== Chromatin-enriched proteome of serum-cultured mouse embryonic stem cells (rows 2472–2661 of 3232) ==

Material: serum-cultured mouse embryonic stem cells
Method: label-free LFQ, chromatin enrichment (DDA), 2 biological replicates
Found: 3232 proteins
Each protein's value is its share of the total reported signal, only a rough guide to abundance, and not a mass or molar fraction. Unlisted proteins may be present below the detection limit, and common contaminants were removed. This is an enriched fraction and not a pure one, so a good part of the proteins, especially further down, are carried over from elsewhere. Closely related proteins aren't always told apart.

Foxp1; 9.5 ppm, found in 1 of 2
Polr3f; 9.5 ppm, found in 1 of 2
Cc2d1b; 9.5 ppm
Txndc9; 9.5 ppm
Tsg101; 9.5 ppm, found in 1 of 2
Trub1; 9.5 ppm
Atp6v1c1; 9.5 ppm, found in 1 of 2
Cdc26; 9.4 ppm
Med19; 9.4 ppm, found in 1 of 2
Pmf1; 9.4 ppm
Otud4; 9.4 ppm, found in 1 of 2
Polr3k; 9.4 ppm
Osbp; 9.4 ppm, found in 1 of 2
Cog4; 9.4 ppm, found in 1 of 2
Atp13a1; 9.4 ppm, found in 1 of 2
Ubqln1; 9.4 ppm, found in 1 of 2
Setd6; 9.3 ppm
Palld; 9.3 ppm
Thap4; 9.3 ppm
Pik3c2a; 9.3 ppm, found in 1 of 2
Tsen2; 9.3 ppm
Hdgfl3; 9.3 ppm, found in 1 of 2
Src; 9.2 ppm, found in 1 of 2
Rps24; 9.2 ppm, found in 1 of 2
Trip10; 9.2 ppm, found in 1 of 2
Clasp1; 9.2 ppm, found in 1 of 2
Pprc1; 9.2 ppm
Znf574; 9.1 ppm
Fnbp1l; 9.1 ppm
Triobp; 9.1 ppm
Cth; 9.1 ppm
Map4; 9.1 ppm
Thap11; 9.1 ppm, found in 1 of 2
Cip2a; 9.1 ppm, found in 1 of 2
Fra10ac1; 9 ppm, found in 1 of 2
Arl14ep; 9 ppm, found in 1 of 2
Klf16; 9 ppm, found in 1 of 2
Tcf3; 9 ppm, found in 1 of 2
Lima1; 9 ppm
Arhgef1; 9 ppm
Znf787; 8.9 ppm, found in 1 of 2
Znf263; 8.9 ppm
Sgta; 8.9 ppm
Rsrp1; 8.9 ppm, found in 1 of 2
Reep4; 8.9 ppm, found in 1 of 2
Phlda2; 8.9 ppm
Ctu2; 8.8 ppm
Scml2; 8.8 ppm, found in 1 of 2
Ube2z; 8.8 ppm, found in 1 of 2
Dda1; 8.8 ppm
Katnb1; 8.8 ppm
Hpcal1; 8.8 ppm
Cops7a; 8.8 ppm, found in 1 of 2
Cep295; 8.8 ppm, found in 1 of 2
Slk; 8.7 ppm
Rbm15b; 8.6 ppm, found in 1 of 2
Wdr6; 8.6 ppm, found in 1 of 2
Abraxas1; 8.6 ppm
Nubp2; 8.6 ppm, found in 1 of 2
Eml2; 8.6 ppm, found in 1 of 2
Cenpe; 8.6 ppm
Kdm5a; 8.6 ppm
Ntmt1; 8.6 ppm
Parvb; 8.6 ppm
Def6; 8.5 ppm, found in 1 of 2
Rad54b; 8.5 ppm
Prdm10; 8.5 ppm
Mms19; 8.5 ppm
Klc1; 8.5 ppm, found in 1 of 2
Kmt2c; 8.5 ppm
Qdpr; 8.5 ppm
Zbtb17; 8.5 ppm
Lsm14b; 8.5 ppm
Grb7; 8.5 ppm
Thumpd3; 8.5 ppm, found in 1 of 2
Rps26; 8.4 ppm, found in 1 of 2
Ublcp1; 8.4 ppm, found in 1 of 2
Gins3; 8.4 ppm
Birc6; 8.4 ppm
Zfp84; 8.4 ppm
Zfp91; 8.4 ppm
Atf2; 8.3 ppm
Uck2; 8.3 ppm, found in 1 of 2
Lrrfip2; 8.3 ppm, found in 1 of 2
Ing1; 8.3 ppm, found in 1 of 2
Impa1; 8.3 ppm
Morc1; 8.3 ppm
Ankhd1; 8.3 ppm, found in 1 of 2
Foxj3; 8.3 ppm
Camsap3; 8.3 ppm
Trim71; 8.3 ppm
Zmiz2; 8.3 ppm, found in 1 of 2
Zeb1; 8.2 ppm
Mynn; 8.2 ppm
Cog3; 8.2 ppm
Spc25; 8.2 ppm
Odf2; 8.1 ppm, found in 1 of 2
Tbcd; 8.1 ppm, found in 1 of 2
Nsd3; 8.1 ppm, found in 1 of 2
Top3a; 8.1 ppm
Klhl7; 8.1 ppm
Eif4a2; 8.1 ppm
Arhgap21; 8.1 ppm, found in 1 of 2
Rrbp1; 8 ppm
Lrrc41; 8 ppm
Lmo7; 8 ppm
Eef1b; 8 ppm, found in 1 of 2
Pus10; 8 ppm, found in 1 of 2
Lsm14a; 8 ppm, found in 1 of 2
Pgrmc1; 8 ppm
Slc25a13; 8 ppm
Cenpa; 7.9 ppm, found in 1 of 2
Maea; 7.9 ppm
Suv39h1; 7.9 ppm
Rpl29; 7.9 ppm, found in 1 of 2
Srek1ip1; 7.9 ppm
Aggf1; 7.8 ppm
Taf3; 7.8 ppm, found in 1 of 2
Rplp2; 7.8 ppm, found in 1 of 2
Necap1; 7.8 ppm
Smn1; 7.8 ppm, found in 1 of 2
Got1; 7.8 ppm
Eif3i; 7.8 ppm, found in 1 of 2
Tyms; 7.8 ppm, found in 1 of 2
Zmym5; 7.7 ppm
Gabarapl2; 7.7 ppm
Zfp958; 7.7 ppm, found in 1 of 2
S100pbp; 7.7 ppm, found in 1 of 2
Qars1; 7.7 ppm
Wdr26; 7.6 ppm, found in 1 of 2
Plcg1; 7.6 ppm
Ccdc77; 7.6 ppm
Scrib; 7.6 ppm, found in 1 of 2
Dhcr24; 7.5 ppm
Arid3a; 7.5 ppm, found in 1 of 2
Slc7a6os; 7.5 ppm, found in 1 of 2
Hgs; 7.5 ppm
Zfp617; 7.5 ppm
Polr3e; 7.4 ppm, found in 1 of 2
Hmgxb4; 7.4 ppm, found in 1 of 2
Eif2b4; 7.4 ppm, found in 1 of 2
Ddost; 7.4 ppm, found in 1 of 2
Erf; 7.4 ppm, found in 1 of 2
Ufc1; 7.4 ppm
Cttn; 7.4 ppm
Smg1; 7.4 ppm, found in 1 of 2
Nit2; 7.4 ppm, found in 1 of 2
FAM120A; 7.3 ppm, found in 1 of 2
Znf143; 7.3 ppm, found in 1 of 2
Scfd1; 7.3 ppm
Pard3; 7.3 ppm
Pi4ka; 7.3 ppm, found in 1 of 2
Hspa1a; 7.3 ppm
Larp4; 7.3 ppm, found in 1 of 2
Rpl10/Rpl10l; 7.2 ppm, found in 1 of 2
Psme2; 7.2 ppm, found in 1 of 2
Polr2d; 7.2 ppm, found in 1 of 2
Tbp/Tbpl2; 7.2 ppm, found in 1 of 2
Nid1; 7.2 ppm
Asl; 7.2 ppm, found in 1 of 2
Caap1; 7.2 ppm
Dohh; 7.2 ppm, found in 1 of 2
Rps27l; 7.2 ppm
Arpc4; 7.2 ppm
Adi1; 7.2 ppm, found in 1 of 2
Gnpnat1; 7.2 ppm, found in 1 of 2
Tufm; 7.2 ppm
Zfp59; 7.2 ppm
Hsf2bp; 7.2 ppm
Zfhx2; 7.1 ppm, found in 1 of 2
Nktr; 7.1 ppm, found in 1 of 2
Arpp19; 7.1 ppm, found in 1 of 2
Psmd9; 7.1 ppm, found in 1 of 2
Clptm1; 7.1 ppm
Mllt1; 7.1 ppm, found in 1 of 2
5730507C01Rik; 7.1 ppm
Acsl4; 7.1 ppm
Surf2; 7.1 ppm, found in 1 of 2
Rab8a; 7 ppm, found in 1 of 2
Zfp989; 7 ppm, found in 1 of 2
Zscan4f; 7 ppm, found in 1 of 2
Cdc34; 7 ppm, found in 1 of 2
Myo1c; 7 ppm
Nedd4l; 7 ppm, found in 1 of 2
Dcakd; 7 ppm, found in 1 of 2
Rpp25; 7 ppm
Fkbp8; 7 ppm, found in 1 of 2
Srp68; 7 ppm
Cdk8/Cdk19; 7 ppm, found in 1 of 2
Akap1; 6.9 ppm, found in 1 of 2